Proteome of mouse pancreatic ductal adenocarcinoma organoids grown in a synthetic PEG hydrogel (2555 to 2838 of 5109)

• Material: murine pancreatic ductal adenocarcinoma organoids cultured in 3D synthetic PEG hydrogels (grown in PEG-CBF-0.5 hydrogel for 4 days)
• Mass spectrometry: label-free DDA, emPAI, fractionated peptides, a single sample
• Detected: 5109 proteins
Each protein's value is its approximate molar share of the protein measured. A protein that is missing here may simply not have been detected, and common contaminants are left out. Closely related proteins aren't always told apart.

Micu2 (Calcium uptake protein 2, mitochondrial): 13 ppm; Ctsa (Lysosomal protective protein): 13 ppm; Kti12 (Protein KTI12 homolog): 13 ppm; Vps26a (Vacuolar protein sorting-associated protein 26A): 13 ppm; Dhodh (Dihydroorotate dehydrogenase (quinone), mitochondrial): 13 ppm; Dennd10 (DENN domain-containing protein 10): 13 ppm; Tmem41b (Transmembrane protein 41B): 13 ppm; Cd63 (CD63 antigen): 13 ppm; Tmem126a (Transmembrane protein 126A): 13 ppm; Lsm12 (Protein LSM12): 13 ppm; Fdx2 (Ferredoxin-2, mitochondrial): 13 ppm; Nol12 (Nucleolar protein 12): 13 ppm; Cwc15 (Spliceosome-associated protein CWC15 homolog): 13 ppm; Bloc1s5 (Biogenesis of lysosome-related organelles complex 1 subunit 5): 13 ppm; Nme4 (Nucleoside diphosphate kinase, mitochondrial): 13 ppm; Nrf1 (Nuclear respiratory factor 1): 13 ppm; Prkrip1 (PRKR-interacting protein 1): 13 ppm.
Rnd3 (Rho-related GTP-binding protein RhoE): 13 ppm; Med20 (Mediator of RNA polymerase II transcription subunit 20): 13 ppm; Nup160 (Nuclear pore complex protein Nup160): 13 ppm; Pwp2 (Periodic tryptophan protein 2 homolog): 13 ppm; Ptpn12 (Tyrosine-protein phosphatase non-receptor type 12): 13 ppm; Smpd4 (Sphingomyelin phosphodiesterase 4): 13 ppm; Ubtf (Nucleolar transcription factor 1): 13 ppm; Ehd2 (EH domain-containing protein 2): 13 ppm; Mtmr2 (Phosphatidylinositol-3,5-bisphosphate 3-phosphatase MTMR2): 13 ppm; Stxbp3 (Syntaxin-binding protein 3): 13 ppm; Cdc16 (Cell division cycle protein 16 homolog): 13 ppm; Hmmr (Hyaluronan mediated motility receptor): 13 ppm; Pcolce (Procollagen C-endopeptidase enhancer 1): 13 ppm; Setd6 (N-lysine methyltransferase SETD6): 13 ppm; Wasl (Actin nucleation-promoting factor WASL): 13 ppm; Armc6 (Armadillo repeat-containing protein 6): 13 ppm; Cog3 (Conserved oligomeric Golgi complex subunit 3): 13 ppm.
Nt5dc1 (5'-nucleotidase domain-containing protein 1): 13 ppm; Tm9sf2 (Transmembrane 9 superfamily member 2): 13 ppm; Bcs1l (Mitochondrial chaperone BCS1): 13 ppm; Ndufaf1 (Complex I intermediate-associated protein 30, mitochondrial): 13 ppm; Gpatch4 (G patch domain-containing protein 4): 13 ppm; Thoc1 (THO complex subunit 1): 13 ppm; Atp6v0a1 (V-type proton ATPase 116 kDa subunit a 1): 13 ppm; Colgalt1 (Procollagen galactosyltransferase 1): 13 ppm; Gne (Bifunctional UDP-N-acetylglucosamine 2-epimerase/N-acetylmannosamine kinase): 13 ppm; App (Amyloid-beta precursor protein): 13 ppm; Camsap3 (Calmodulin-regulated spectrin-associated protein 3): 13 ppm; Vamp7 (Vesicle-associated membrane protein 7): 13 ppm; Coa7 (Cytochrome c oxidase assembly factor 7): 13 ppm; Mrpl24 (Large ribosomal subunit protein uL24m): 13 ppm; Zfand2b (AN1-type zinc finger protein 2B): 13 ppm; Ghitm (Growth hormone-inducible transmembrane protein): 13 ppm; Eed (Polycomb protein EED): 13 ppm.
Kin (DNA/RNA-binding protein KIN17): 13 ppm; Mrpl16 (Large ribosomal subunit protein uL16m): 13 ppm; Dbt (Lipoamide acyltransferase component of branched-chain alpha-keto acid dehydrogenase complex, mitochondrial): 13 ppm; Sp1 (Transcription factor Sp1): 13 ppm; Ctsl (Procathepsin L): 13 ppm; Glyr1 (Cytokine-like nuclear factor N-PAC): 13 ppm; Pdcd10 (Programmed cell death protein 10): 13 ppm; Fgfbp1 (Fibroblast growth factor-binding protein 1): 13 ppm; Prkra (Interferon-inducible double-stranded RNA-dependent protein kinase activator A): 13 ppm; Acbd6 (Acyl-CoA-binding domain-containing protein 6): 13 ppm; Pfkm (ATP-dependent 6-phosphofructokinase, muscle type): 13 ppm; Hmgn5 (High mobility group nucleosome-binding domain-containing protein 5): 13 ppm; Emc3 (ER membrane protein complex subunit 3): 13 ppm; Prpf38a (Pre-mRNA-splicing factor 38A): 13 ppm; Cnot7 (CCR4-NOT transcription complex subunit 7): 13 ppm; Tollip (Toll-interacting protein): 13 ppm; Rab23 (Ras-related protein Rab-23): 13 ppm.
Reep4 (Receptor expression-enhancing protein 4): 13 ppm; Mrpl58 (Large ribosomal subunit protein mL62): 13 ppm; Dlgap5 (Disks large-associated protein 5): 13 ppm; Cog5 (Conserved oligomeric Golgi complex subunit 5): 13 ppm; Gfm1 (Elongation factor G, mitochondrial): 13 ppm; Igf2bp2 (Insulin-like growth factor 2 mRNA-binding protein 2): 13 ppm; Kri1 (Protein KRI1 homolog): 13 ppm; Cpne8 (Copine-8): 13 ppm; Elac2 (Zinc phosphodiesterase ELAC protein 2): 13 ppm; Nek6 (Serine/threonine-protein kinase Nek6): 13 ppm; Atg3 (Ubiquitin-like-conjugating enzyme ATG3): 13 ppm; Uqcc1 (Ubiquinol-cytochrome c reductase complex assembly factor 1): 13 ppm; Mapre2 (Microtubule-associated protein RP/EB family member 2): 13 ppm; Pon3 (Serum paraoxonase/lactonase 3): 13 ppm; Rab12 (Ras-related protein Rab-12): 13 ppm; Dnajb4 (DnaJ homolog subfamily B member 4): 13 ppm; Pex16 (Peroxisomal membrane protein PEX16): 13 ppm.
Ppcs (Phosphopantothenate--cysteine ligase): 13 ppm; Dnajc17 (DnaJ homolog subfamily C member 17): 13 ppm; Pbk (Lymphokine-activated killer T-cell-originated protein kinase): 13 ppm; Ubqln4 (Ubiquilin-4): 13 ppm; Qtrt1 (Queuine tRNA-ribosyltransferase catalytic subunit 1): 13 ppm; Thoc6 (THO complex subunit 6 homolog): 13 ppm; Usp10 (Ubiquitin carboxyl-terminal hydrolase 10): 13 ppm; Irf2bpl (Probable E3 ubiquitin-protein ligase IRF2BPL): 13 ppm; Srpra (Signal recognition particle receptor subunit alpha): 13 ppm; Mogs (Mannosyl-oligosaccharide glucosidase): 13 ppm; Arfgef1 (Brefeldin A-inhibited guanine nucleotide-exchange protein 1): 13 ppm; Kif2a (Kinesin-like protein KIF2A): 13 ppm; Tbcc (Tubulin-specific chaperone C): 13 ppm; Ube2o ((E3-independent) E2 ubiquitin-conjugating enzyme UBE2O): 13 ppm; Phf6 (PHD finger protein 6): 13 ppm; Mvd (Diphosphomevalonate decarboxylase): 13 ppm; Cth (Cystathionine gamma-lyase): 13 ppm.
Stx5 (Syntaxin-5): 13 ppm; Plekha2 (Pleckstrin homology domain-containing family A member 2): 13 ppm; Nck1 (SH2/SH3 adapter protein Nck1): 13 ppm; Preb (Guanine nucleotide-exchange factor SEC12): 13 ppm; Anxa8 (Annexin A8): 13 ppm; Adpgk (ADP-dependent glucokinase): 13 ppm; Rragc (Ras-related GTP-binding protein C): 13 ppm; Decr1 (2,4-dienoyl-CoA reductase [(3E)-enoyl-CoA-producing], mitochondrial): 13 ppm; Sympk (Symplekin): 13 ppm; Map4k5 (Mitogen-activated protein kinase kinase kinase kinase 5): 13 ppm; Pelo (Protein pelota homolog): 13 ppm; Dctn4 (Dynactin subunit 4): 13 ppm; Sptlc1 (Serine palmitoyltransferase 1): 13 ppm; Emc1 (ER membrane protein complex subunit 1): 13 ppm; Sltm (SAFB-like transcription modulator): 13 ppm; Rtn4 (Reticulon-4): 13 ppm; Stk38 (Serine/threonine-protein kinase 38): 13 ppm.
Tbl1x (F-box-like/WD repeat-containing protein TBL1X): 13 ppm; Acbd5 (Acyl-CoA-binding domain-containing protein 5): 13 ppm; Map2k4 (Dual specificity mitogen-activated protein kinase kinase 4): 13 ppm; Tm9sf1 (Transmembrane 9 superfamily member 1): 13 ppm; Morc3 (MORC family CW-type zinc finger protein 3): 13 ppm; L2hgdh (L-2-hydroxyglutarate dehydrogenase, mitochondrial): 13 ppm; Smarcd1 (SWI/SNF-related matrix-associated actin-dependent regulator of chromatin subfamily D member 1): 13 ppm; Ubr4 (E3 ubiquitin-protein ligase UBR4): 13 ppm; Mpp1 (55 kDa erythrocyte membrane protein): 13 ppm; Flot1 (Flotillin-1): 13 ppm; Akt1 (RAC-alpha serine/threonine-protein kinase): 12 ppm; Nop9 (Nucleolar protein 9): 12 ppm; Spats2 (Spermatogenesis-associated serine-rich protein 2): 12 ppm; Mia3 (Transport and Golgi organization protein 1 homolog): 12 ppm; Prmt5 (Protein arginine N-methyltransferase 5): 12 ppm; Plk1 (Serine/threonine-protein kinase PLK1): 12 ppm; Araf (Serine/threonine-protein kinase A-Raf): 12 ppm.
Cpt2 (Carnitine O-palmitoyltransferase 2, mitochondrial): 12 ppm; Naa35 (N-alpha-acetyltransferase 35, NatC auxiliary subunit): 12 ppm; Eml3 (Echinoderm microtubule-associated protein-like 3): 12 ppm; Capn1 (Calpain-1 catalytic subunit): 12 ppm; Las1l (Ribosomal biogenesis protein LAS1L): 12 ppm; Erap1 (Endoplasmic reticulum aminopeptidase 1): 12 ppm; Oxr1 (Oxidation resistance protein 1): 12 ppm; Man2a1 (Alpha-mannosidase 2): 12 ppm; Rabgap1 (Rab GTPase-activating protein 1): 12 ppm; Baz1b (Tyrosine-protein kinase BAZ1B): 12 ppm; Tceal9 (Transcription elongation factor A protein-like 9): 12 ppm; Bloc1s1 (Biogenesis of lysosome-related organelles complex 1 subunit 1): 12 ppm; Commd1 (COMM domain-containing protein 1): 12 ppm; Pafah1b2 (Platelet-activating factor acetylhydrolase IB subunit alpha2): 12 ppm; Isca1 (Iron-sulfur cluster assembly 1 homolog, mitochondrial): 12 ppm; Sh3bgrl2 (SH3 domain-binding glutamic acid-rich-like protein 2): 12 ppm; Mcrip2 (MAPK regulated corepressor interacting protein 2): 12 ppm.
Chmp5 (Charged multivesicular body protein 5): 12 ppm; Rpl29 (Large ribosomal subunit protein eL29): 12 ppm; Tia1 (Cytotoxic granule associated RNA binding protein TIA1): 12 ppm; Mrps10 (Small ribosomal subunit protein uS10m): 12 ppm; Cfap20 (Cilia- and flagella-associated protein 20): 12 ppm; Apool (MICOS complex subunit Mic27): 12 ppm; Thoc7 (THO complex subunit 7 homolog): 12 ppm; Ca13 (Carbonic anhydrase 13): 12 ppm; Wasf2 (Actin-binding protein WASF2): 12 ppm; Ccnh (Cyclin-H): 12 ppm; Tmem165 (Putative divalent cation/proton antiporter TMEM165): 12 ppm; Mrps12 (Small ribosomal subunit protein uS12m): 12 ppm; Ptrhd1 (Putative peptidyl-tRNA hydrolase PTRHD1): 12 ppm; Ramac (RNA guanine-N7 methyltransferase activating subunit): 12 ppm; Ntmt1 (N-terminal Xaa-Pro-Lys N-methyltransferase 1): 12 ppm; Cops7b (COP9 signalosome complex subunit 7b): 12 ppm; Gtf2a2 (Transcription initiation factor IIA subunit 2): 12 ppm.
Adat2 (tRNA-specific adenosine deaminase 2): 12 ppm; Plscr3 (Phospholipid scramblase 3): 12 ppm; Lxn (Latexin): 12 ppm; Prorsd1 (Prolyl-tRNA synthetase associated domain-containing protein 1): 12 ppm; Szrd1 (SUZ RNA-binding domain-containing): 12 ppm; Cetn3 (Centrin-3): 12 ppm; Vma12 (Vacuolar ATPase assembly protein VMA12): 12 ppm; Rabif (Guanine nucleotide exchange factor MSS4): 12 ppm; Abhd11 (sn-1-specific diacylglycerol lipase ABHD11): 12 ppm; Pin4 (Peptidyl-prolyl cis-trans isomerase NIMA-interacting 4): 12 ppm; Sirt5 (NAD-dependent protein deacylase sirtuin-5, mitochondrial): 12 ppm; Mvk (Mevalonate kinase): 12 ppm; Sigirr (Single Ig IL-1-related receptor): 12 ppm; RtcA (RNA 3'-terminal phosphate cyclase): 12 ppm; Coasy (Bifunctional coenzyme A synthase): 12 ppm; Oxa1l (Mitochondrial inner membrane protein OXA1L): 12 ppm; Atp5f1d (ATP synthase F(1) complex subunit delta, mitochondrial): 12 ppm.
Syngr1 (Synaptogyrin-1): 12 ppm; Pam16 (Mitochondrial import inner membrane translocase subunit TIM16): 12 ppm; Gga1 (ADP-ribosylation factor-binding protein GGA1): 12 ppm; Ehf (ETS homologous factor): 12 ppm; Mtch1 (Mitochondrial carrier homolog 1): 12 ppm; Clp1 (Polyribonucleotide 5'-hydroxyl-kinase Clp1): 12 ppm; Babam2 (BRISC and BRCA1-A complex member 2): 12 ppm; Akr1e2 (1,5-anhydro-D-fructose reductase): 12 ppm; Mindy1 (Ubiquitin carboxyl-terminal hydrolase MINDY-1): 12 ppm; Gata4 (Transcription factor GATA-4): 12 ppm; Rbfox2 (RNA binding protein fox-1 homolog 2): 12 ppm; Dnajb12 (DnaJ homolog subfamily B member 12): 12 ppm; Nt5c3b (7-methylguanosine phosphate-specific 5'-nucleotidase): 12 ppm; Rnaseh2c (Ribonuclease H2 subunit C): 12 ppm; Ssbp1 (Single-stranded DNA-binding protein, mitochondrial): 12 ppm; Elp6 (Elongator complex protein 6): 12 ppm; Dctn6 (Dynactin subunit 6): 12 ppm.
Yipf3 (Protein YIPF3): 12 ppm; Gins3 (DNA replication complex GINS protein PSF3): 12 ppm; Wars2 (Tryptophan--tRNA ligase, mitochondrial): 12 ppm; Bid (BH3-interacting domain death agonist): 12 ppm; Ino80c (INO80 complex subunit C): 12 ppm; Mrpl30 (Large ribosomal subunit protein uL30m): 12 ppm; Ube2s (Ubiquitin-conjugating enzyme E2 S): 12 ppm; Exosc9 (Exosome complex component RRP45): 12 ppm; Commd2 (COMM domain-containing protein 2): 12 ppm; Pinx1 (PIN2/TERF1-interacting telomerase inhibitor 1): 12 ppm; Nkiras2 (NF-kappa-B inhibitor-interacting Ras-like protein 2): 12 ppm; Antkmt (Adenine nucleotide translocase lysine N-methyltransferase): 12 ppm; Selenot (Thioredoxin reductase-like selenoprotein T): 12 ppm; Commd10 (COMM domain-containing protein 10): 12 ppm; Cnpy4 (Protein canopy homolog 4): 12 ppm; Sap30bp (SAP30-binding protein): 12 ppm; Faim (Fas apoptotic inhibitory molecule 1): 12 ppm.
Sccpdh (Saccharopine dehydrogenase-like oxidoreductase): 12 ppm; Pfkfb2 (6-phosphofructo-2-kinase/fructose-2,6-bisphosphatase 2): 12 ppm; Med17 (Mediator of RNA polymerase II transcription subunit 17): 12 ppm; Nup107 (Nuclear pore complex protein Nup107): 12 ppm; Rbpj (Recombining binding protein suppressor of hairless): 12 ppm; Ranbp9 (Ran-binding protein 9): 12 ppm; Rmdn3 (Regulator of microtubule dynamics protein 3): 12 ppm; Fam91a1 (Protein FAM91A1): 12 ppm; Dpp9 (Dipeptidyl peptidase 9): 12 ppm; Ckap2 (Cytoskeleton-associated protein 2): 12 ppm; Anapc2 (Anaphase-promoting complex subunit 2): 12 ppm; Pcca (Propionyl-CoA carboxylase alpha chain, mitochondrial): 12 ppm; Mgat2 (Alpha-1,6-mannosyl-glycoprotein 2-beta-N-acetylglucosaminyltransferase): 12 ppm; Prkci (Protein kinase C iota type): 12 ppm; Esrp2 (Epithelial splicing regulatory protein 2): 12 ppm; Mettl16 (RNA N(6)-adenosine-methyltransferase METTL16): 12 ppm; Esf1 (ESF1 homolog): 12 ppm.
Hook2 (Protein Hook homolog 2): 12 ppm; Yme1l1 (ATP-dependent zinc metalloprotease YME1L1): 12 ppm; Scp2 (Sterol carrier protein 2): 12 ppm; Exosc10 (Exosome complex component 10): 12 ppm; Nudt12 (NAD-capped RNA hydrolase NUDT12): 12 ppm; Cnot2 (CCR4-NOT transcription complex subunit 2): 12 ppm; Ascc2 (Activating signal cointegrator 1 complex subunit 2): 12 ppm; Gaa (Lysosomal alpha-glucosidase): 12 ppm; Cpsf1 (Cleavage and polyadenylation specificity factor subunit 1): 12 ppm; Odr4 (Protein odr-4 homolog): 12 ppm; Ascc1 (Activating signal cointegrator 1 complex subunit 1): 12 ppm; Hdgfl2 (Hepatoma-derived growth factor-related protein 2): 12 ppm; Baz1a (Bromodomain adjacent to zinc finger domain protein 1A): 12 ppm; Esrp1 (Epithelial splicing regulatory protein 1): 12 ppm; Pigk (GPI-anchor transamidase): 12 ppm; Ndufa10 (NADH dehydrogenase [ubiquinone] 1 alpha subcomplex subunit 10, mitochondrial): 12 ppm; Ciao3 (Cytosolic iron-sulfur assembly component 3): 12 ppm.
Rrp1 (Ribosomal RNA processing protein 1 homolog A): 12 ppm; Fip1l1 (Pre-mRNA 3'-end-processing factor FIP1): 12 ppm; Serpine1 (Plasminogen activator inhibitor 1): 12 ppm; Ikbkg (NF-kappa-B essential modulator): 12 ppm; Otulin (Ubiquitin thioesterase otulin): 12 ppm; Thbs1 (Thrombospondin-1): 12 ppm; Rai14 (Ankycorbin): 12 ppm; Adnp (Activity-dependent neuroprotector homeobox protein): 12 ppm; Bicd2 (Protein bicaudal D homolog 2): 12 ppm; Ablim1 (Actin-binding LIM protein 1): 12 ppm; Znf598 (E3 ubiquitin-protein ligase ZNF598): 12 ppm; Ptgfrn (Prostaglandin F2 receptor negative regulator): 12 ppm; Pacs1 (Phosphofurin acidic cluster sorting protein 1): 12 ppm; Rbm27 (RNA-binding protein 27): 12 ppm; Ttc27 (Tetratricopeptide repeat protein 27): 12 ppm; Ltn1 (E3 ubiquitin-protein ligase listerin): 12 ppm; Ppp4r3b (Serine/threonine-protein phosphatase 4 regulatory subunit 3B): 12 ppm.
Trappc12 (Trafficking protein particle complex subunit 12): 12 ppm; Sgsm3 (Small G protein signaling modulator 3): 12 ppm; Ddx51 (ATP-dependent RNA helicase DDX51): 12 ppm; Ptpn6 (Tyrosine-protein phosphatase non-receptor type 6): 12 ppm; Prmt7 (Protein arginine N-methyltransferase 7): 12 ppm; Apeh (Acylamino-acid-releasing enzyme): 12 ppm; Tprn (Taperin): 12 ppm; Spart (Spartin): 12 ppm; Ajuba (LIM domain-containing protein ajuba): 12 ppm; Tor1aip1 (Torsin-1A-interacting protein 1): 12 ppm; Ap3b1 (AP-3 complex subunit beta-1): 12 ppm; Usp39 (Ubiquitin carboxyl-terminal hydrolase 39): 12 ppm.